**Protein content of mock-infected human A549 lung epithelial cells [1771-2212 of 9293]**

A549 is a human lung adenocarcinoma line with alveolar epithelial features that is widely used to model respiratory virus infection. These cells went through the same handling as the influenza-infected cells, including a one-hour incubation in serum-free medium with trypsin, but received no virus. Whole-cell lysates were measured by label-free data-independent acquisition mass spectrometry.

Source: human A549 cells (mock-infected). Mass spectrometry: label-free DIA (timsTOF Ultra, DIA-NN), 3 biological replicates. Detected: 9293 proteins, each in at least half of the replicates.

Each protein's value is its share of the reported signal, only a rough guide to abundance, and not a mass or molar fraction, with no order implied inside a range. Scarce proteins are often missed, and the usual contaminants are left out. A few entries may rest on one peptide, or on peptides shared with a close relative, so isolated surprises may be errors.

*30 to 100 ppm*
  AACS (Acetoacetyl-CoA synthetase) [Q86V21]
  AAGAB (Alpha- and gamma-adaptin-binding protein p34) [Q6PD74]
  ABCC3 (ATP-binding cassette sub-family C member 3) [O15438]
  ABHD10 (Palmitoyl-protein thioesterase ABHD10, mitochondrial) [Q9NUJ1]
  ABHD14B (Putative protein-lysine deacylase ABHD14B) [Q96IU4]
  ABR (Active breakpoint cluster region-related protein) [Q12979]
  ACADS (Short-chain specific acyl-CoA dehydrogenase, mitochondrial) [P16219]
  ACOT1 (Acyl-coenzyme A thioesterase 1) [Q86TX2]
  ACOT2 (Acyl-coenzyme A thioesterase 2, mitochondrial) [P49753]
  ACSL4 (Long-chain-fatty-acid--CoA ligase 4) [O60488]
  ADA (Adenosine deaminase) [P00813]
  ADD2 (Beta-adducin) [P35612]
  ADI1 (Acireductone dioxygenase) [Q9BV57]
  ADISSP (Adipose-secreted signaling protein) [Q9GZN8]
  ADPRS (ADP-ribosylhydrolase ARH3) [Q9NX46]
  AGK (Acylglycerol kinase, mitochondrial) [Q53H12]
  AIFM2 (Ferroptosis suppressor protein 1) [Q9BRQ8]
  AKR7A2 (Aflatoxin B1 aldehyde reductase member 2) [O43488]
  AKT1S1 (Proline-rich AKT1 substrate 1) [Q96B36]
  ALDH4A1 (Delta-1-pyrroline-5-carboxylate dehydrogenase, mitochondrial) [P30038]
  ANKFY1 (Rabankyrin-5) [Q9P2R3]
  ANXA13 (Annexin A13) [P27216]
  AP1B1 (AP-1 complex subunit beta-1) [Q10567]
  AP1M1 (AP-1 complex subunit mu-1) [Q9BXS5]
  AP1S1 (AP-1 complex subunit sigma-1A) [P61966]
  APOL2 (Apolipoprotein L2) [Q9BQE5]
  ARFGAP1 (ADP-ribosylation factor GTPase-activating protein 1) [Q8N6T3]
  ARFIP1 (Arfaptin-1) [P53367]
  ARFIP2 (Arfaptin-2) [P53365]
  ARHGEF1 (Rho guanine nucleotide exchange factor 1) [Q92888]
  ARL1 (ADP-ribosylation factor-like protein 1) [P40616]
  ARL8A (ADP-ribosylation factor-like protein 8A) [Q96BM9]
  ARMC10 (Armadillo repeat-containing protein 10) [Q8N2F6]
  ARPP19 (cAMP-regulated phosphoprotein 19) [P56211]
  ATOX1 (Copper transport protein ATOX1) [O00244]
  ATP11C (Phospholipid-transporting ATPase IG) [Q8NB49]
  ATP5F1E/ATP5F1EP2 (ATP synthase F(1) complex subunit epsilon, mitochondrial) [P56381]
  ATP6V1E1 (V-type proton ATPase subunit E 1) [P36543]
  ATP6V1H (V-type proton ATPase subunit H) [Q9UI12]
  ATXN2 (Ataxin-2) [Q99700]
  BAG6 (Large proline-rich protein BAG6) [P46379]
  BAIAP2L1 (BAR/IMD domain-containing adapter protein 2-like 1) [Q9UHR4]
  BCKDHA (2-oxoisovalerate dehydrogenase subunit alpha, mitochondrial) [P12694]
  BCL2L1 (Bcl-2-like protein 1) [Q07817]
  BID (BH3-interacting domain death agonist) [P55957]
  BPNT1 (3'(2'),5'-bisphosphate nucleotidase 1) [O95861]
  BTF3L4 (Transcription factor BTF3 homolog 4) [Q96K17]
  C8orf33 (UPF0488 protein C8orf33) [Q9H7E9]
  C9orf78 (Splicing factor C9orf78) [Q9NZ63]
  CAP2 (Adenylyl cyclase-associated protein 2) [P40123]
  CCDC25 (Coiled-coil domain-containing protein 25) [Q86WR0]
  CCDC51 (Mitochondrial potassium channel) [Q96ER9]
  CD2AP (CD2-associated protein) [Q9Y5K6]
  CD81 (CD81 antigen) [P60033]
  CDC23 (Cell division cycle protein 23 homolog) [Q9UJX2]
  CDC37L1 (Hsp90 co-chaperone Cdc37-like 1) [Q7L3B6]
  CDC42BPB (Serine/threonine-protein kinase MRCK beta) [Q9Y5S2]
  CDC5L (Cell division cycle 5-like protein) [Q99459]
  CDIPT (CDP-diacylglycerol--inositol 3-phosphatidyltransferase) [O14735]
  CDK9 (Cyclin-dependent kinase 9) [P50750]
  CEP170 (Centrosomal protein of 170 kDa) [Q5SW79]
  CERS2 (Ceramide synthase 2) [Q96G23]
  CFAP20 (Cilia- and flagella-associated protein 20) [Q9Y6A4]
  CHD4 (Chromodomain-helicase-DNA-binding protein 4) [Q14839]
  CHMP2B (Charged multivesicular body protein 2b) [Q9UQN3]
  CHMP3 (Charged multivesicular body protein 3) [Q9Y3E7]
  CIT (Citron Rho-interacting kinase) [O14578]
  CKS2 (Cyclin-dependent kinases regulatory subunit 2) [P33552]
  CLIP1 (CAP-Gly domain-containing linker protein 1) [P30622]
  CLPX (ATP-dependent clpX-like chaperone, mitochondrial) [O76031]
  CNBP (CCHC-type zinc finger nucleic acid binding protein) [P62633]
  CNOT1 (CCR4-NOT transcription complex subunit 1) [A5YKK6]
  CNOT3 (CCR4-NOT transcription complex subunit 3) [O75175]
  COLGALT1 (Procollagen galactosyltransferase 1) [Q8NBJ5]
  COPG2 (Coatomer subunit gamma-2) [Q9UBF2]
  COPS6 (COP9 signalosome complex subunit 6) [Q7L5N1]
  COX17 (Cytochrome c oxidase copper chaperone) [Q14061]
  COX6C (Cytochrome c oxidase subunit 6C) [P09669]
  CPSF6 (Cleavage and polyadenylation specificity factor subunit 6) [Q16630]
  CRAT (Carnitine O-acetyltransferase) [P43155]
  CREB1 (Cyclic AMP-responsive element-binding protein 1) [P16220]
  CRIP2 (Cysteine-rich protein 2) [P52943]
  CRNKL1 (Crooked neck-like protein 1) [Q9BZJ0]
  CRTAP (Cartilage-associated protein) [O75718]
  CSNK2A2 (Casein kinase II subunit alpha') [P19784]
  CSTF1 (Cleavage stimulation factor subunit 1) [Q05048]
  CSTF3 (Cleavage stimulation factor subunit 3) [Q12996]
  CTNNBL1 (Beta-catenin-like protein 1) [Q8WYA6]
  CTSC (Dipeptidyl peptidase 1) [P53634]
  CTSS (Cathepsin S) [P25774]
  CTSZ (Cathepsin Z) [Q9UBR2]
  CUL1 (Cullin-1) [Q13616]
  CUL3 (Cullin-3) [Q13618]
  CYFIP1 (Cytoplasmic FMR1-interacting protein 1) [Q7L576]
  CYP24A1 (1,25-dihydroxyvitamin D(3) 24-hydroxylase, mitochondrial) [Q07973]
  CYP2S1 (Cytochrome P450 2S1) [Q96SQ9]
  CYP4F2 (Cytochrome P450 4F2) [P78329]
  DBN1 (Drebrin) [Q16643]
  DDAH2 (Putative hydrolase DDAH2) [O95865]
  DDX24 (ATP-dependent RNA helicase DDX24) [Q9GZR7]
  DDX27 (Probable ATP-dependent RNA helicase DDX27) [Q96GQ7]
  DDX39A (ATP-dependent RNA helicase DDX39A) [O00148]
  DDX49 (Probable ATP-dependent RNA helicase DDX49) [Q9Y6V7]
  DGUOK (Deoxyguanosine kinase, mitochondrial) [Q16854]
  DHRSX (Polyprenol dehydrogenase) [Q8N5I4]
  DHX37 (Probable ATP-dependent RNA helicase DHX37) [Q8IY37]
  DNAAF5 (Dynein axonemal assembly factor 5) [Q86Y56]
  DNAJC2 (DnaJ homolog subfamily C member 2) [Q99543]
  DNAJC9 (DnaJ homolog subfamily C member 9) [Q8WXX5]
  DOCK1 (Dedicator of cytokinesis protein 1) [Q14185]
  DPP9 (Dipeptidyl peptidase 9) [Q86TI2]
  EARS2 (Nondiscriminating glutamyl-tRNA synthetase EARS2, mitochondrial) [Q5JPH6]
  ECI2 (Enoyl-CoA delta isomerase 2) [O75521]
  EDC4 (Enhancer of mRNA-decapping protein 4) [Q6P2E9]
  EDF1 (Endothelial differentiation-related factor 1) [O60869]
  EEA1 (Early endosome antigen 1) [Q15075]
  ENAH (Protein enabled homolog) [Q8N8S7]
  ENO3 (Beta-enolase) [P13929]
  ENY2 (Transcription and mRNA export factor ENY2) [Q9NPA8]
  EPHA2 (Ephrin type-A receptor 2) [P29317]
  EPN1 (Epsin-1) [Q9Y6I3]
  EXOC4 (Exocyst complex component 4) [Q96A65]
  EXOC5 (Exocyst complex component 5) [O00471]
  FAH (Fumarylacetoacetase) [P16930]
  FAHD2A (Oxaloacetate tautomerase FAHD2A, mitochondrial) [Q96GK7]
  FAM3C (Protein FAM3C) [Q92520]
  FAR1 (Fatty acyl-CoA reductase 1) [Q8WVX9]
  FGD4 (FYVE, RhoGEF and PH domain-containing protein 4) [Q96M96]
  FHL2 (Four and a half LIM domains protein 2) [Q14192]
  FHOD1 (FH1/FH2 domain-containing protein 1) [Q9Y613]
  FKBP5 (Peptidyl-prolyl cis-trans isomerase FKBP5) [Q13451]
  FTL (Ferritin light chain) [P02792]
  FTO (Alpha-ketoglutarate-dependent dioxygenase FTO) [Q9C0B1]
  FXR2 (RNA-binding protein FXR2) [P51116]
  GABARAP (Gamma-aminobutyric acid receptor-associated protein) [O95166]
  GALE (UDP-glucose 4-epimerase) [Q14376]
  GAR1 (H/ACA ribonucleoprotein complex subunit 1) [Q9NY12]
  GDAP2 (Ganglioside-induced differentiation-associated protein 2) [Q9NXN4]
  GFUS (GDP-L-fucose synthase) [Q13630]
  GLG1 (Golgi apparatus protein 1) [Q92896]
  GLRX5 (Glutaredoxin-related protein 5, mitochondrial) [Q86SX6]
  GMDS (GDP-mannose 4,6 dehydratase) [O60547]
  GMPR2 (GMP reductase 2) [Q9P2T1]
  GNAI3 (Guanine nucleotide-binding protein G(i) subunit alpha-3) [P08754]
  GNL3 (Guanine nucleotide-binding protein-like 3) [Q9BVP2]
  GOPC (Golgi-associated PDZ and coiled-coil motif-containing protein) [Q9HD26]
  GOSR1 (Golgi SNAP receptor complex member 1) [O95249]
  GPKOW (G-patch domain and KOW motifs-containing protein) [Q92917]
  GPRC5A (Retinoic acid-induced protein 3) [Q8NFJ5]
  GPX2 (Glutathione peroxidase 2) [P18283]
  GRWD1 (Glutamate-rich WD repeat-containing protein 1) [Q9BQ67]
  GSK3A (Glycogen synthase kinase-3 alpha) [P49840]
  GTF2F1 (General transcription factor IIF subunit 1) [P35269]
  GULP1 (PTB domain-containing engulfment adapter protein 1) [Q9UBP9]
  HAGH (Hydroxyacylglutathione hydrolase, mitochondrial) [Q16775]
  HCFC1 (Host cell factor 1) [P51610]
  HDAC1 (Histone deacetylase 1) [Q13547]
  HDDC2 (5'-deoxynucleotidase HDDC2) [Q7Z4H3]
  HEBP2 (Heme-binding protein 2) [Q9Y5Z4]
  HERC4 (Probable E3 ubiquitin-protein ligase HERC4) [Q5GLZ8]
  HGS (Hepatocyte growth factor-regulated tyrosine kinase substrate) [O14964]
  HIP1 (Huntingtin-interacting protein 1) [O00291]
  HMOX2 (Heme oxygenase 2) [P30519]
  HRAS (GTPase HRas) [P01112]
  HYPK (Huntingtin-interacting protein K) [Q9NX55]
  IFI35 (Interferon-induced 35 kDa protein) [P80217]
  IFT25 (Intraflagellar transport protein 25 homolog) [Q9Y547]
  IFT27 (Intraflagellar transport protein 27 homolog) [Q9BW83]
  IFT56 (Intraflagellar transport protein 56) [A0AVF1]
  IGF2R (Cation-independent mannose-6-phosphate receptor) [P11717]
  IGFBP4 (Insulin-like growth factor-binding protein 4) [P22692]
  INPP4B (Inositol polyphosphate 4-phosphatase type II) [O15327]
  INPPL1 (Phosphatidylinositol 3,4,5-trisphosphate 5-phosphatase 2) [O15357]
  INTS7 (Integrator complex subunit 7) [Q9NVH2]
  IRF2BP2 (Interferon regulatory factor 2-binding protein 2) [Q7Z5L9]
  ITGA2 (Integrin alpha-2) [P17301]
  ITGA5 (Integrin alpha-5) [P08648]
  ITPA (Inosine triphosphate pyrophosphatase) [Q9BY32]
  JMJD6 (Bifunctional arginine demethylase and lysyl-hydroxylase JMJD6) [Q6NYC1]
  KAT8 (Histone acetyltransferase KAT8) [Q9H7Z6]
  KIF2A (Kinesin-like protein KIF2A) [O00139]
  KLHL9 (Kelch-like protein 9) [Q9P2J3]
  KPNA1 (Importin subunit alpha-5) [P52294]
  KPNA6 (Importin subunit alpha-7) [O60684]
  LAMB1 (Laminin subunit beta-1) [P07942]
  LAMTOR1 (Ragulator complex protein LAMTOR1) [Q6IAA8]
  LAMTOR5 (Ragulator complex protein LAMTOR5) [O43504]
  LEMD2 (LEM domain-containing protein 2) [Q8NC56]
  LGALS8 (Galectin-8) [O00214]
  LIMS1 (LIM and senescent cell antigen-like-containing domain protein 1) [P48059]
  LRRK1 (Leucine-rich repeat serine/threonine-protein kinase 1) [Q38SD2]
  LSM14A (Protein LSM14 homolog A) [Q8ND56]
  LSM7 (U6 snRNA-associated Sm-like protein LSm7) [Q9UK45]
  MACF1 (Microtubule-actin cross-linking factor 1, isoforms 1/2/3/4/5) [Q9UPN3]
  MACROH2A2 (Core histone macro-H2A.2) [Q9P0M6]
  MAT2B (Methionine adenosyltransferase 2 subunit beta) [Q9NZL9]
  MBD2 (Methyl-CpG-binding domain protein 2) [Q9UBB5]
  MFAP1 (Microfibrillar-associated protein 1) [P55081]
  MIA3 (Transport and Golgi organization protein 1 homolog) [Q5JRA6]
  MINPP1 (Multiple inositol polyphosphate phosphatase 1) [Q9UNW1]
  MISP (Mitotic interactor and substrate of PLK1) [Q8IVT2]
  MKI67 (Proliferation marker protein Ki-67) [P46013]
  MMAB (Corrinoid adenosyltransferase MMAB) [Q96EY8]
  MPRIP (Myosin phosphatase Rho-interacting protein) [Q6WCQ1]
  MPST (3-mercaptopyruvate sulfurtransferase) [P25325]
  MRE11 (Double-strand break repair protein MRE11) [P49959]
  MRI1 (Methylthioribose-1-phosphate isomerase) [Q9BV20]
  MRPL11 (Large ribosomal subunit protein uL11m) [Q9Y3B7]
  MRPL22 (Large ribosomal subunit protein uL22m) [Q9NWU5]
  MRPL23 (Large ribosomal subunit protein uL23m) [Q16540]
  MRPL27 (Large ribosomal subunit protein bL27m) [Q9P0M9]
  MRPL37 (Large ribosomal subunit protein mL37) [Q9BZE1]
  MRPL38 (Large ribosomal subunit protein mL38) [Q96DV4]
  MRPL46 (Large ribosomal subunit protein mL46) [Q9H2W6]
  MRPL49 (Large ribosomal subunit protein mL49) [Q13405]
  MRPL58 (Large ribosomal subunit protein mL62) [Q14197]
  MRPS2 (Small ribosomal subunit protein uS2m) [Q9Y399]
  MRPS23 (Small ribosomal subunit protein mS23) [Q9Y3D9]
  MRPS24 (Small ribosomal subunit protein uS3m) [Q96EL2]
  MRPS26 (Small ribosomal subunit protein mS26) [Q9BYN8]
  MRPS28 (Small ribosomal subunit protein bS1m) [Q9Y2Q9]
  MRPS6 (Small ribosomal subunit protein bS6m) [P82932]
  MRPS7 (Small ribosomal subunit protein uS7m) [Q9Y2R9]
  MRRF (Ribosome-recycling factor, mitochondrial) [Q96E11]
  MT-ATP6 (ATP synthase F(0) complex subunit a) [P00846]
  MTX2 (Metaxin-2) [O75431]
  MVD (Diphosphomevalonate decarboxylase) [P53602]
  MYDGF (Myeloid-derived growth factor) [Q969H8]
  MYH14 (Myosin-14) [Q7Z406]
  MYO18A (Unconventional myosin-XVIIIa) [Q92614]
  MYO9B (Unconventional myosin-IXb) [Q13459]
  NCAPD2 (Condensin complex subunit 1) [Q15021]
  NCSTN (Nicastrin) [Q92542]
  NDUFAF2 (NADH dehydrogenase [ubiquinone] 1 alpha subcomplex assembly factor 2) [Q8N183]
  NDUFAF4 (NADH dehydrogenase [ubiquinone] 1 alpha subcomplex assembly factor 4) [Q9P032]
  NDUFB11 (NADH dehydrogenase [ubiquinone] 1 beta subcomplex subunit 11, mitochondrial) [Q9NX14]
  NDUFB5 (NADH dehydrogenase [ubiquinone] 1 beta subcomplex subunit 5, mitochondrial) [O43674]
  NELFB (Negative elongation factor B) [Q8WX92]
  NENF (Neudesin) [Q9UMX5]
  NHERF2 (Na(+)/H(+) exchange regulatory cofactor NHE-RF2) [Q15599]
  NHLRC2 (NHL repeat-containing protein 2) [Q8NBF2]
  NIP7 (60S ribosome subunit biogenesis protein NIP7 homolog) [Q9Y221]
  NLRC5 (Protein NLRC5) [Q86WI3]
  NMI (N-myc-interactor) [Q13287]
  NOC2L (Nucleolar complex protein 2 homolog) [Q9Y3T9]
  NOL11 (Nucleolar protein 11) [Q9H8H0]
  NOL9 (Polynucleotide 5'-hydroxyl-kinase NOL9) [Q5SY16]
  NPC1 (NPC intracellular cholesterol transporter 1) [O15118]
  NRDC (Nardilysin) [O43847]
  NT5DC1 (5'-nucleotidase domain-containing protein 1) [Q5TFE4]
  NUDT9 (ADP-ribose pyrophosphatase, mitochondrial) [Q9BW91]
  NUP133 (Nuclear pore complex protein Nup133) [Q8WUM0]
  NUP155 (Nuclear pore complex protein Nup155) [O75694]
  NUP210 (Nuclear pore membrane glycoprotein 210) [Q8TEM1]
  NUP85 (Nuclear pore complex protein Nup85) [Q9BW27]
  OAS3 (2'-5'-oligoadenylate synthase 3) [Q9Y6K5]
  OCIAD2 (OCIA domain-containing protein 2) [Q56VL3]
  OSBP (Oxysterol-binding protein 1) [P22059]
  OXA1L (Mitochondrial inner membrane protein OXA1L) [Q15070]
  P4HA2 (Prolyl 4-hydroxylase subunit alpha-2) [O15460]
  PAF1 (RNA polymerase II-associated factor 1 homolog) [Q8N7H5]
  PAG1 (Phosphoprotein associated with glycosphingolipid-enriched microdomains 1) [Q9NWQ8]
  PALLD (Palladin) [Q8WX93]
  PARD3 (Partitioning defective 3 homolog) [Q8TEW0]
  PARVA (Alpha-parvin) [Q9NVD7]
  PAWR (PRKC apoptosis WT1 regulator protein) [Q96IZ0]
  PBXIP1 (Pre-B-cell leukemia transcription factor-interacting protein 1) [Q96AQ6]
  PC (Pyruvate carboxylase, mitochondrial) [P11498]
  PCYT2 (Ethanolamine-phosphate cytidylyltransferase) [Q99447]
  PDCD11 (Protein RRP5 homolog) [Q14690]
  PDS5A (Sister chromatid cohesion protein PDS5 homolog A) [Q29RF7]
  PDXDC1 (Pyridoxal-dependent decarboxylase domain-containing protein 1) [Q6P996]
  PEA15 (Astrocytic phosphoprotein PEA-15) [Q15121]
  PEF1 (Peflin) [Q9UBV8]
  PFKL (ATP-dependent 6-phosphofructokinase, liver type) [P17858]
  PFKM (ATP-dependent 6-phosphofructokinase, muscle type) [P08237]
  PGM2 (Phosphopentomutase) [Q96G03]
  PGM2L1 (Glucose 1,6-bisphosphate synthase) [Q6PCE3]
  PGP (Glycerol-3-phosphate phosphatase) [A6NDG6]
  PHF6 (PHD finger protein 6) [Q8IWS0]
  PIK3C3 (Phosphatidylinositol 3-kinase catalytic subunit type 3) [Q8NEB9]
  PITPNA (Phosphatidylinositol transfer protein alpha isoform) [Q00169]
  PITPNB (Phosphatidylinositol transfer protein beta isoform) [P48739]
  PLOD1 (Procollagen-lysine,2-oxoglutarate 5-dioxygenase 1) [Q02809]
  PLSCR1 (Phospholipid scramblase 1) [O15162]
  PNPT1 (Polyribonucleotide nucleotidyltransferase 1, mitochondrial) [Q8TCS8]
  POLDIP2 (Polymerase delta-interacting protein 2) [Q9Y2S7]
  POLR2L (DNA-directed RNA polymerases I, II, and III subunit RPABC5) [P62875]
  PPIC (Peptidyl-prolyl cis-trans isomerase C) [P45877]
  PPID (Peptidyl-prolyl cis-trans isomerase D) [Q08752]
  PPIF (Peptidyl-prolyl cis-trans isomerase F, mitochondrial) [P30405]
  PPIH (Peptidyl-prolyl cis-trans isomerase H) [O43447]
  PPP1CC (Serine/threonine-protein phosphatase PP1-gamma catalytic subunit) [P36873]
  PPP1R7 (Protein phosphatase 1 regulatory subunit 7) [Q15435]
  PPP2R5D (Serine/threonine-protein phosphatase 2A 56 kDa regulatory subunit delta isoform) [Q14738]
  PPP2R5E (Serine/threonine-protein phosphatase 2A 56 kDa regulatory subunit epsilon isoform) [Q16537]
  PPP3R1 (Calcineurin subunit B type 1) [P63098]
  PPP4C (Serine/threonine-protein phosphatase 4 catalytic subunit) [P60510]
  PPP4R3A (Serine/threonine-protein phosphatase 4 regulatory subunit 3A) [Q6IN85]
  PPP6C (Serine/threonine-protein phosphatase 6 catalytic subunit) [O00743]
  PPP6R1 (Serine/threonine-protein phosphatase 6 regulatory subunit 1) [Q9UPN7]
  PPP6R3 (Serine/threonine-protein phosphatase 6 regulatory subunit 3) [Q5H9R7]
  PRCP (Lysosomal Pro-X carboxypeptidase) [P42785]
  PREP (Prolyl endopeptidase) [P48147]
  PRKACB (cAMP-dependent protein kinase catalytic subunit beta) [P22694]
  PRKAR1A (cAMP-dependent protein kinase type I-alpha regulatory subunit) [P10644]
  PRPF3 (U4/U6 small nuclear ribonucleoprotein Prp3) [O43395]
  PRPF31 (U4/U6 small nuclear ribonucleoprotein Prp31) [Q8WWY3]
  PRPS2 (Ribose-phosphate pyrophosphokinase 2) [P11908]
  PSME3IP1 (PSME3-interacting protein) [Q9GZU8]
  PTGES2 (Prostaglandin E synthase 2) [Q9H7Z7]
  PTGR2 (Prostaglandin reductase 2) [Q8N8N7]
  PTPN1 (Tyrosine-protein phosphatase non-receptor type 1) [P18031]
  PTPN12 (Tyrosine-protein phosphatase non-receptor type 12) [Q05209]
  PUM3 (Pumilio homolog 3) [Q15397]
  PYM1 (Partner of Y14 and mago) [Q9BRP8]
  QKI (KH domain-containing RNA-binding protein QKI) [Q96PU8]
  QSOX2 (Sulfhydryl oxidase 2) [Q6ZRP7]
  RAB3GAP2 (Rab3 GTPase-activating protein non-catalytic subunit) [Q9H2M9]
  RAB4A (Ras-related protein Rab-4A) [P20338]
  RAB8A (Ras-related protein Rab-8A) [P61006]
  RAE1 (mRNA export factor RAE1) [P78406]
  RAP1B (Ras-related protein Rap-1b) [P61224]
  RAP1GDS1 (Rap1 GTPase-GDP dissociation stimulator 1) [P52306]
  RBBP4 (Histone-binding protein RBBP4) [Q09028]
  RBBP9 (Serine hydrolase RBBP9) [O75884]
  RBIS (Ribosomal biogenesis factor) [Q8N0T1]
  RBM17 (Splicing factor 45) [Q96I25]
  RDH10 (Retinol dehydrogenase 10) [Q8IZV5]
  RER1 (Protein RER1) [O15258]
  RIPK1 (Receptor-interacting serine/threonine-protein kinase 1) [Q13546]
  RNMT (mRNA cap guanine-N(7) methyltransferase) [O43148]
  RO60 (RNA-binding protein RO60) [P10155]
  ROCK2 (Rho-associated protein kinase 2) [O75116]
  RPRD1B (Regulation of nuclear pre-mRNA domain-containing protein 1B) [Q9NQG5]
  RSU1 (Ras suppressor protein 1) [Q15404]
  RUFY1 (RUN and FYVE domain-containing protein 1) [Q96T51]
  SAP18 (Histone deacetylase complex subunit SAP18) [O00422]
  SARS1 (Serine--tRNA ligase, cytoplasmic) [P49591]
  SARS2 (Serine--tRNA ligase, mitochondrial) [Q9NP81]
  SCARB1 (Scavenger receptor class B member 1) [Q8WTV0]
  SCFD1 (Sec1 family domain-containing protein 1) [Q8WVM8]
  SCPEP1 (Retinoid-inducible serine carboxypeptidase) [Q9HB40]
  SCYL2 (SCY1-like protein 2) [Q6P3W7]
  SDF4 (45 kDa calcium-binding protein) [Q9BRK5]
  SEC62 (Translocation protein SEC62) [Q99442]
  SEL1L (Protein sel-1 homolog 1) [Q9UBV2]
  SELENBP1 (Methanethiol oxidase) [Q13228]
  SEPHS1 (Selenide, water dikinase 1) [P49903]
  SF3B5 (Splicing factor 3B subunit 5) [Q9BWJ5]
  SFXN3 (Sideroflexin-3) [Q9BWM7]
  SLC16A1 (Monocarboxylate transporter 1) [P53985]
  SLC35B2 (Adenosine 3'-phospho 5'-phosphosulfate transporter 1) [Q8TB61]
  SLC35F6 (Solute carrier family 35 member F6) [Q8N357]
  SLC47A1 (Multidrug and toxin extrusion protein 1) [Q96FL8]
  SMAD3 (Mothers against decapentaplegic homolog 3) [P84022]
  SMARCD2 (SWI/SNF-related matrix-associated actin-dependent regulator of chromatin subfamily D member 2) [Q92925]
  SMARCE1 (SWI/SNF-related matrix-associated actin-dependent regulator of chromatin subfamily E member 1) [Q969G3]
  SMC3 (Structural maintenance of chromosomes protein 3) [Q9UQE7]
  SMU1 (WD40 repeat-containing protein SMU1) [Q2TAY7]
  SNAP29 (Synaptosomal-associated protein 29) [O95721]
  SNRPA1 (U2 small nuclear ribonucleoprotein A') [P09661]
  SON (Protein SON) [P18583]
  SPAST (Spastin) [Q9UBP0]
  SPG21 (Maspardin) [Q9NZD8]
  SPRYD4 (SPRY domain-containing protein 4) [Q8WW59]
  SRPK1 (SRSF protein kinase 1) [Q96SB4]
  SRRM2 (Serine/arginine repetitive matrix protein 2) [Q9UQ35]
  SRSF11 (Serine/arginine-rich splicing factor 11) [Q05519]
  SRSF5 (Serine/arginine-rich splicing factor 5) [Q13243]
  STAM2 (Signal transducing adapter molecule 2) [O75886]
  STK38 (Serine/threonine-protein kinase 38) [Q15208]
  STK39 (STE20/SPS1-related proline-alanine-rich protein kinase) [Q9UEW8]
  STRA6 (Receptor for retinol uptake STRA6) [Q9BX79]
  STXBP3 (Syntaxin-binding protein 3) [O00186]
  SUCLG1 (Succinate--CoA ligase [ADP/GDP-forming] subunit alpha, mitochondrial) [P53597]
  SUPT5H (Transcription elongation factor SPT5) [O00267]
  SVIL (Supervillin) [O95425]
  SWAP70 (Switch-associated protein 70) [Q9UH65]
  SYAP1 (Synapse-associated protein 1) [Q96A49]
  SYNJ2BP (Synaptojanin-2-binding protein) [P57105]
  SZRD1 (SUZ RNA-binding domain-containing) [Q7Z422]
  TACC1 (Transforming acidic coiled-coil-containing protein 1) [O75410]
  TBC1D8 (TBC1 domain family member 8) [O95759]
  TBK1 (Serine/threonine-protein kinase TBK1) [Q9UHD2]
  TBL1XR1 (F-box-like/WD repeat-containing protein TBL1XR1) [Q9BZK7]
  TCERG1 (Transcription elongation regulator 1) [O14776]
  TEX264 (Testis-expressed protein 264) [Q9Y6I9]
  THOC2 (THO complex subunit 2) [Q8NI27]
  THOC3 (THO complex subunit 3) [Q96J01]
  THOC6 (THO complex subunit 6) [Q86W42]
  THUMPD1 (THUMP domain-containing protein 1) [Q9NXG2]
  TKTL2 (Transketolase-like protein 2) [Q9H0I9]
  TM9SF1 (Transmembrane 9 superfamily member 1) [O15321]
  TM9SF2 (Transmembrane 9 superfamily member 2) [Q99805]
  TMX2 (Thioredoxin-related transmembrane protein 2) [Q9Y320]
  TNFAIP2 (Tumor necrosis factor alpha-induced protein 2) [Q03169]
  TNFRSF1A (Tumor necrosis factor receptor superfamily member 1A) [P19438]
  TNKS1BP1 (182 kDa tankyrase-1-binding protein) [Q9C0C2]
  TOMM34 (Mitochondrial import receptor subunit TOM34) [Q15785]
  TOMM5 (Mitochondrial import receptor subunit TOM5 homolog) [Q8N4H5]
  TP53BP1 (TP53-binding protein 1) [Q12888]
  TPP2 (Tripeptidyl-peptidase 2) [P29144]
  TRIM47 (E3 ubiquitin-protein ligase TRIM47) [Q96LD4]
  TRIP10 (Cdc42-interacting protein 4) [Q15642]
  TRIP13 (Pachytene checkpoint protein 2 homolog) [Q15645]
  TRMT1L (tRNA (guanine(27)-N(2))-dimethyltransferase) [Q7Z2T5]
  TRRAP (Transformation/transcription domain-associated protein) [Q9Y4A5]
  TSG101 (Tumor susceptibility gene 101 protein) [Q99816]
  TSN (Translin) [Q15631]
  TSNAX (Translin-associated protein X) [Q99598]
  TSPO (Translocator protein) [P30536]
  TSR1 (Pre-rRNA-processing protein TSR1 homolog) [Q2NL82]
  TUBG1 (Tubulin gamma-1 chain) [P23258]
  TUT4 (Terminal uridylyltransferase 4) [Q5TAX3]
  U2SURP (U2 snRNP-associated SURP motif-containing protein) [O15042]
  UBE2E2 (Ubiquitin-conjugating enzyme E2 E2) [Q96LR5]
  UBE2G1 (Ubiquitin-conjugating enzyme E2 G1) [P62253]
  UBE2Z (Ubiquitin-conjugating enzyme E2 Z) [Q9H832]
  UBE3C (Ubiquitin-protein ligase E3C) [Q15386]
  UBE4A (Ubiquitin conjugation factor E4 A) [Q14139]
  UBFD1 (Ubiquitin domain-containing protein UBFD1) [O14562]
  UBL5 (Ubiquitin-like protein 5) [Q9BZL1]
  UBTF (Nucleolar transcription factor 1) [P17480]
  UCHL5 (Ubiquitin carboxyl-terminal hydrolase isozyme L5) [Q9Y5K5]
  UFC1 (Ubiquitin-fold modifier-conjugating enzyme 1) [Q9Y3C8]
  UNC93B1 (Protein unc-93 homolog B1) [Q9H1C4]
  UTP11 (Probable U3 small nucleolar RNA-associated protein 11) [Q9Y3A2]
  UTP15 (U3 small nucleolar RNA-associated protein 15 homolog) [Q8TED0]
  UTRN (Utrophin) [P46939]
  VPS28 (Vacuolar protein sorting-associated protein 28 homolog) [Q9UK41]
  VPS4B (Vacuolar protein sorting-associated protein 4B) [O75351]
  WASHC2C (WASH complex subunit 2C) [Q9Y4E1]
  WDR12 (Ribosome biogenesis protein WDR12) [Q9GZL7]
  WDR43 (WD repeat-containing protein 43) [Q15061]
  YARS2 (Tyrosine--tRNA ligase, mitochondrial) [Q9Y2Z4]
  YKT6 (Synaptobrevin homolog YKT6) [O15498]
  YLPM1 (YLP motif-containing protein 1) [P49750]
  YTHDF2 (YTH domain-containing family protein 2) [Q9Y5A9]
  ZC3H15 (Zinc finger CCCH domain-containing protein 15) [Q8WU90]
  ZFP62 (Zinc finger protein 62 homolog) [Q8NB50]
  ZFR (Zinc finger RNA-binding protein) [Q96KR1]